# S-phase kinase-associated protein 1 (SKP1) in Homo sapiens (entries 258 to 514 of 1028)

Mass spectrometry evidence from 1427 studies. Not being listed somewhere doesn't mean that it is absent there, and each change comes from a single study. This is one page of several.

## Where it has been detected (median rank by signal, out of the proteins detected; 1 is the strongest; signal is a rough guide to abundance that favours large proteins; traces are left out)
• SeAx cells | #640 of 3500 (1 study)
• coronary artery endothelial cells | #680 of 3900 (4 studies, 490 to 1800)
• chronic lymphocytic leukemia cells | #670 of 3800 (3 studies, 390 to 1500)
• cerebral cortex | #810 of 5500 (5 studies, 310 to 1200)
• OVCAR-8 cells | #850 of 6000 (3 studies, 330 to 1000)
• ovarian tumor | #940 of 7300 (3 studies, 610 to 1200)
• high-grade glioma | #640 of 3500 (2 studies, 620 to 670)
• T cells | #640 of 3300 (6 studies, 310 to 1900)
• A549-ACE2 cells (Homo sapiens with Severe acute respiratory syndrome-related coronavirus) | #830 of 5700 (1 study)
• IGROV1 cells | #790 of 5200 (1 study)
• MCF10A cells | #830 of 5600 (9 studies, middle half 800 to 1000)
• HEK293T cells (Homo sapiens with Severe acute respiratory syndrome coronavirus 2) | #800 of 5200 (1 study)
• HPNE cells | #780 of 4900 (1 study)
• Ewing sarcoma cells | #950 of 7300 (1 study)
• KGN cells | #710 of 4100 (3 studies, 470 to 840)
• OECM-1 cells | #910 of 6700 (1 study)
• MNT-1 cells | #850 of 5800 (2 studies, 450 to 1200)
• Patu-T cells | #590 of 2800 (1 study)
• skull | #800 of 5100 (1 study)
• H460 cells | #770 of 4800 (2 studies, 670 to 870)
• A549 cells (Homo sapiens with Simian adenovirus Y25 with Severe acute respiratory syndrome coronavirus 2) | #900 of 6400 (1 study)
• MelJuSo cells | #800 of 5000 (2 studies, 510 to 1100)
• Expi293F cells | #660 of 3400 (1 study)
• pancreatic cancer cells | #940 of 7000 (2 studies, 730 to 1200)
• A-498 cells | #820 of 5300 (2 studies)
• A375 cells | #830 of 5400 (14 studies, middle half 630 to 1100)
• brain microvascular endothelial cells | #790 of 4900 (5 studies, 530 to 1200)
• MCF7 cells | #750 of 4400 (34 studies, middle half 550 to 1200)
• kidney tubular epithelial cells | #1100 of 9200 (1 study)
• meninges | #560 of 2400 (1 study)
• HEK293T cells | #830 of 5400 (42 studies, middle half 540 to 1300)
• H9 embryonic stem cells | #770 of 4600 (1 study)
• BT-549 cells | #880 of 5900 (4 studies, 770 to 2100)
• interventricular septum | #840 of 5400 (1 study)
• HK-2 cells (Homo sapiens with Severe acute respiratory syndrome coronavirus 2) | #760 of 4300 (1 study)
• RD cells | #1000 of 7700 (2 studies)
• JSQ-3 cells | #660 of 3300 (1 study)
• MDA-MB-231 cells | #740 of 4100 (39 studies, middle half 590 to 1100)
• aortic endothelial cells | #910 of 6100 (2 studies, 590 to 1200)
• air-liquid interface bronchial epithelial cultures (Homo sapiens with Rhinovirus C) | #510 of 1900 (1 study)
• neuroblastoma cells | #460 of 1600 (3 studies, 320 to 540)
• LS1034 cells | #1000 of 7900 (1 study)
• kidney organoids | #720 of 3800 (2 studies, 480 to 960)
• SNU-C5 cells (Homo sapiens with Escherichia coli) | #1100 of 9100 (1 study)
• pericytes (Homo sapiens with Severe acute respiratory syndrome coronavirus 2) | #940 of 6500 (1 study)
• dental pulp stem cells | #770 of 4400 (1 study)
• DLD-1 cells | #720 of 3800 (9 studies, middle half 620 to 1100)
• A549 cells (Homo sapiens with Human adenovirus C serotype 5) | #880 of 5600 (1 study)
• A431/CCKBR cells | #700 of 3500 (1 study)
• keratinocytes | #750 of 4100 (6 studies, 590 to 2200)
• BLM cells | #1000 of 7700 (1 study)
• 22Rv1 cells | #850 of 5200 (7 studies, 460 to 1400)
• KARPAS-45 cells | #680 of 3400 (1 study)
• prostate cancer cells | #1100 of 8400 (2 studies, 750 to 1400)
• SNU-C5 cells | #1100 of 8000 (1 study)
• A549 cells (Homo sapiens with Severe acute respiratory syndrome coronavirus 2) | #750 of 4100 (4 studies, 590 to 1500)
• BT-20 cells | #920 of 6000 (2 studies, 630 to 1200)
• PC-3 cells | #900 of 5800 (10 studies, middle half 750 to 1500)
• Caco-2 cells (Homo sapiens with Severe acute respiratory syndrome coronavirus 2) | #840 of 5100 (4 studies, 540 to 1000)
• A1847 cells | #790 of 4400 (1 study)
• HD-MB03 cells | #780 of 4300 (2 studies, 570 to 1000)
• valve interstitial cells | #1000 of 7600 (1 study)
• bone marrow mesenchymal progenitor cells | #700 of 3500 (1 study)
• adipose-derived stem cells | #660 of 3100 (1 study)
• ALL-SIL cells | #690 of 3300 (1 study)
• Caco-2 cells | #810 of 4500 (7 studies, 220 to 1100)
• triple-negative breast cancer cells | #570 of 2300 (1 study)
• outer annulus fibrosus | #470 of 1500 (1 study)
• NBL-S cells | #750 of 3900 (1 study)
• neural stem cell spheroids | #620 of 2600 (1 study)
• MV4-11 cells | #960 of 6300 (6 studies, 420 to 3600)
• meningioma | #390 of 1100 (3 studies, 230 to 1300)
• Kasumi-1 cells | #810 of 4500 (3 studies, 480 to 960)
• A549 cells (Homo sapiens with Influenza B virus) | #880 of 5300 (1 study)
• SW480 cells | #970 of 6500 (9 studies, middle half 770 to 1500)
• U-87 MG cells | #870 of 5200 (4 studies, 680 to 990)
• bile duct | #830 of 4600 (1 study)
• AC16 cells (Homo sapiens with Severe acute respiratory syndrome coronavirus 2) | #810 of 4400 (1 study)
• umbilical cord blood | #570 of 2200 (1 study)
• glioblastoma | #720 of 3400 (8 studies, middle half 500 to 1100)
• CCRF-CEM cells | #740 of 3600 (1 study)
• WPMY-1 cells | #680 of 3100 (1 study)
• LM3 cells | #890 of 5300 (1 study)
• BT-474 cells | #940 of 5800 (4 studies, 670 to 1600)
• lymph node perfusate | #470 of 1500 (1 study)
• A673 cells | #940 of 5900 (2 studies, 770 to 1100)
• MOLM-13 cells | #850 of 4800 (4 studies, 240 to 1400)
• glioblastoma tumor | #690 of 3100 (1 study)
• C1R cells | #580 of 2200 (1 study)
• NCI-H1975 cells | #910 of 5500 (2 studies, 790 to 1000)
• SQ20B cells | #700 of 3200 (1 study)
• MEG-01 cells | #1100 of 7300 (2 studies, 1000 to 1100)
• urinary bladder | #840 of 4600 (1 study)
• cardiac fibroblasts | #780 of 3900 (1 study)
• myoblasts | #720 of 3400 (1 study)
• naive pluripotent stem cells | #810 of 4300 (1 study)
• trophectoderm stem cells | #680 of 3000 (1 study)
• H1688 cells | #580 of 2200 (1 study)
• meibomian gland carcinoma cells | #760 of 3800 (1 study)
• ovarian clear cell carcinoma cells | #980 of 6100 (1 study)
• colon submucosa/wall | #680 of 3000 (1 study)
• monocyte-derived mature dendritic cells | #780 of 3900 (1 study)
• SK-HEP-1 cells | #750 of 3600 (1 study)
• SW480 and SW620 cells | #760 of 3700 (1 study)
• SK-MEL-28 cells | #1000 of 7000 (2 studies, 700 to 1400)
• iPSC-derived podocytes | #730 of 3400 (1 study)
• bronchial epithelial cells | #850 of 4600 (2 studies, 680 to 1000)
• HL-60 cells | #920 of 5400 (5 studies, 330 to 1900)
• RC-K8 cells | #1100 of 7800 (1 study)
• RCC4 cells | #1000 of 6300 (1 study)
• LGG275 astrocytoma cells | #920 of 5300 (1 study)
• bronchoalveolar lavage fluid (Homo sapiens with Severe acute respiratory syndrome coronavirus 2) | #340 of 720 (1 study)
• CD34+ hematopoietic stem/progenitor cells | #1100 of 7000 (1 study)
• colorectal cancer organoids | #1000 of 6200 (3 studies, 980 to 1100)
• liver sinusoidal endothelial cells | #1100 of 6800 (1 study)
• U2OS cells | #900 of 5000 (17 studies, middle half 630 to 1200)
• LNCaP cells | #900 of 5000 (8 studies, middle half 730 to 1700)
• A549 cells (Homo sapiens with Influenza A virus) | #1100 of 7100 (4 studies, 820 to 1600)
• 1BR3-hTERT cells | #1100 of 7400 (1 study)
• SW48 cells | #750 of 3400 (1 study)
• QH cells | #760 of 3500 (1 study)
• LS180 cells | #1300 of 11000 (1 study)
• MRC-5 cells (Homo sapiens with Simian adenovirus Y25 with Severe acute respiratory syndrome coronavirus 2) | #1000 of 5900 (1 study)
• A431 cells | #1000 of 6200 (4 studies, 780 to 1700)
• thymus | #720 of 3100 (1 study)
• SK-OV-3 cells | #820 of 3900 (5 studies, 260 to 940)
• hepatocyte-like cells | #750 of 3300 (1 study)
• prostate | #660 of 2500 (3 studies, 510 to 1300)
• Ramos cells | #860 of 4300 (4 studies, 710 to 1500)
• Calu-3 cells | #1100 of 7400 (2 studies, 500 to 1800)
• memory T cells | #980 of 5500 (1 study)
• hepatic progenitor cells | #760 of 3400 (1 study)
• astrocytes | #830 of 4000 (3 studies, 570 to 2100)
• urothelial cells (Homo sapiens with BK polyomavirus) | #1100 of 7500 (1 study)
• olfactory mucosa | #760 of 3300 (1 study)
• NIH:OVCAR-3 cells | #930 of 4900 (1 study)
• trophoblast stem cells | #960 of 5200 (2 studies, 600 to 1300)
• urothelial cells | #1200 of 7500 (1 study)
• MD55A3 cells | #1200 of 7700 (1 study)
• THP-1 cells | #880 of 4400 (19 studies, middle half 680 to 1300)
• white blood cells | #610 of 2100 (2 studies, 400 to 820)
• P12-ICHIKAWA cells | #770 of 3300 (1 study)
• SGBS preadipocytes | #680 of 2600 (1 study)
• dermis | #670 of 2500 (2 studies, 340 to 1000)
• mature monocyte-derived dendritic cells | #820 of 3800 (1 study)
• fibroblasts (Homo sapiens with human cytomegalovirus) | #1100 of 6600 (1 study)
• SK-N-BE(2) cells (Homo sapiens with Human alphaherpesvirus 3) | #1000 of 5600 (1 study)
• myotubes | #930 of 4800 (1 study)
• OE33 cells | #910 of 4600 (2 studies, 690 to 1100)
• monocyte-derived mature dendritic cells (Homo sapiens with Human alphaherpesvirus 2) | #840 of 3900 (1 study)
• ACHN cells | #790 of 3400 (1 study)
• gastric cancer cell lines | #1200 of 7500 (1 study)
• skin fibroblasts | #880 of 4100 (6 studies, 560 to 1500)
• MCF7-TR cells | #490 of 1300 (1 study)
• stem cell-derived cardiomyocyte aggregates | #870 of 4000 (1 study)
• myoblasts (Homo sapiens with Zika virus) | #800 of 3300 (1 study)
• Caki-2 cells | #640 of 2100 (2 studies, 530 to 750)
• PNT1A cells | #1000 of 5300 (1 study)
• peripheral blood leukemia cells | #1000 of 5600 (3 studies, 960 to 1300)
• iPSC-derived cardiomyocytes | #800 of 3300 (7 studies, 300 to 1600)
• PEER cells | #820 of 3400 (1 study)
• cancer-associated fibroblasts | #1200 of 6700 (2 studies, 1100 to 1200)
• cartilage | #350 of 620 (1 study)
• HepaRG cells | #670 of 2200 (3 studies, 650 to 1300)
• LN-18 cells | #670 of 2300 (1 study)
• ES-2 cells | #990 of 4800 (1 study)
• tear fluid and conjunctival cells | #470 of 1100 (1 study)
• skin organoid epidermis | #1200 of 7100 (1 study)
• HT-1080 cells | #970 of 4600 (4 studies, 600 to 1600)
• umbilical vein endothelial cells | #920 of 4100 (6 studies, 590 to 1800)
• LN-229 cells | #630 of 2000 (2 studies, 270 to 990)
• colon mucosa | #870 of 3700 (4 studies, 770 to 1300)
• SK-N-SH cells | #820 of 3300 (1 study)
• GSC456 glioblastoma stem cells | #1200 of 7000 (1 study)
• monocyte-derived mature dendritic cells (Homo sapiens with Human alphaherpesvirus 1) | #900 of 3900 (1 study)
• skin tumor | #1200 of 6500 (1 study)
• brain | #970 of 4500 (4 studies, 400 to 1500)
• HPB-ALL cells | #830 of 3200 (1 study)
• dental pulp | #430 of 870 (1 study)
• mature monocyte-derived dendritic cells (Homo sapiens with human herpesvirus 1) | #890 of 3800 (1 study)
• iPSC-derived microglia | #1000 of 4800 (4 studies, 650 to 3800)
• patient-derived tumoroids | #1200 of 6600 (1 study)
• mature monocyte-derived dendritic cells (Homo sapiens with human herpesvirus 2) | #900 of 3800 (1 study)
• HSB-2 cells | #840 of 3300 (1 study)
• naive T cells | #1100 of 5400 (1 study)
• HFFF-TERT fibroblasts (Homo sapiens with human cytomegalovirus) | #1100 of 5800 (1 study)
• renal proximal tubular epithelial cells (Homo sapiens with BK polyomavirus) | #1300 of 7500 (1 study)
• 3D intestinal model (Homo sapiens with Entamoeba histolytica) | #520 of 1200 (1 study)
• pelvis | #1100 of 5400 (1 study)
• THP-1 cells (Homo sapiens with Mycobacterium marinum) | #810 of 3100 (1 study)
• dermal microvascular endothelial cells | #1200 of 6500 (1 study)
• mesenchymal stem cells | #1000 of 4800 (4 studies, 370 to 1100)
• saliva | #400 of 750 (2 studies, 310 to 500)
• BxPC-3 cells | #850 of 3300 (3 studies, 850 to 1100)
• iPSC-derived astrocytes | #1200 of 6800 (4 studies, 1100 to 3900)
• CHLA-266 cells | #780 of 2700 (1 study)
• Huh1 cells | #1100 of 5900 (2 studies, 900 to 1400)
• CD4+ T cells | #1100 of 5200 (4 studies, 910 to 1800)
• inner annulus fibrosus | #460 of 970 (1 study)
• HaCaT cells (Homo sapiens with Human alphaherpesvirus 1) | #1100 of 5800 (1 study)
• ECRF24 cells | #860 of 3300 (1 study)
• IMR-32 cells | #840 of 3200 (1 study)
• melanoma | #1300 of 7300 (3 studies, 400 to 2800)
• AML cells | #1100 of 5800 (4 studies, 750 to 2300)
• right atrial appendage | #940 of 3900 (1 study)
• H226 cells | #840 of 3100 (1 study)
• amnion | #690 of 2100 (1 study)
• epidermal keratinocytes | #760 of 2600 (2 studies, 230 to 1300)
• MOLT-16 cells | #870 of 3400 (1 study)
• renal proximal tubular epithelial cells | #1300 of 7500 (1 study)
• stratum corneum | #890 of 3500 (1 study)
• SNU-423 cells | #1200 of 6600 (1 study)
• MAST109 cells | #1400 of 8700 (1 study)
• paraganglioma | #880 of 3500 (1 study)
• left atrium | #1100 of 5300 (1 study)
• iPSC-derived dopaminergic neurons | #1400 of 8800 (1 study)
• medulla-derived Silk-Ovarioids | #360 of 580 (1 study)
• BE(2)-C cells | #1100 of 5400 (2 studies, 1000 to 1200)
• right atrium | #1100 of 5200 (2 studies)
• pericytes | #1200 of 6500 (1 study)
• Hep3B2.1-7 cells | #1200 of 6600 (1 study)
• cancer cell lines | #1300 of 6900 (2 studies, 780 to 1800)
• Hs 766T cells | #750 of 2400 (2 studies, 640 to 850)
• HT-29 cells | #1300 of 7500 (5 studies, 850 to 1700)
• granulosa cells | #970 of 4000 (4 studies, 640 to 1500)
• SF188 cells | #800 of 2800 (1 study)
• T24 cells | #1000 of 4400 (4 studies, 440 to 2100)
• SUIT-2 cells | #740 of 2300 (2 studies, 620 to 850)
• bone marrow mesenchymal stromal cells | #1100 of 4800 (2 studies, 1000 to 1100)
• monocyte-derived macrophages | #1100 of 5000 (8 studies, middle half 980 to 1300)
• LX-2 cells | #1300 of 7300 (2 studies, 590 to 2100)
• LOUCY cells | #930 of 3600 (1 study)
• mitral valve | #670 of 1900 (2 studies, 310 to 1000)
• thyroid | #670 of 1900 (1 study)
• tumor pericytes | #1200 of 5600 (1 study)
• KBM-7 cells | #1400 of 7500 (1 study)
• retina | #990 of 4100 (2 studies, 930 to 1100)
• bone marrow | #960 of 3800 (2 studies, 900 to 1000)
• THP-1 macrophages | #980 of 4000 (10 studies, middle half 760 to 1200)
• MDA-MB-415 cells | #990 of 4000 (1 study)
• low-density neutrophils | #900 of 3200 (1 study)
• SaOS-2 cells | #1300 of 7000 (1 study)
• oocytes | #690 of 1900 (1 study)
• PEO1 cells | #1200 of 6300 (1 study)
• HMEC-1 cells | #910 of 3300 (1 study)
• colorectal tumor | #1000 of 4000 (5 studies, 820 to 1300)
• breast tumor | #960 of 3700 (6 studies, 610 to 2400)
• UM-UC-3 cells | #1000 of 4100 (2 studies, 740 to 1300)
• H1792 cells | #860 of 2900 (1 study)
• sperm | #920 of 3300 (8 studies, middle half 870 to 1000)
• Mast97 cells | #1500 of 8700 (1 study)
• induced hepatocytes | #1200 of 5900 (1 study)
• blood neutrophils | #1000 of 4000 (7 studies, 330 to 1800)
• cardiac microtissue | #930 of 3300 (1 study)
• SK-N-SH cells (Homo sapiens with West Nile virus) | #910 of 3200 (1 study)
• infrarenal aorta | #780 of 2300 (1 study)
• adrenal gland | #1300 of 6300 (3 studies, 830 to 4300)